# APZ42_030839 (S-(hydroxymethyl)glutathione dehydrogenase) in Daphnia magna

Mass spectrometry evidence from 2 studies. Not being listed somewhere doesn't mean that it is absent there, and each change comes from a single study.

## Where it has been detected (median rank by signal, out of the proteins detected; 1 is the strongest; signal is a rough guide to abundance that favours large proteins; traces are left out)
  gut: rank 760 of 5000 (1 study)
  whole body: rank 1000 of 4400 (1 study)
  whole organism: rank 920 of 2300 (1 study)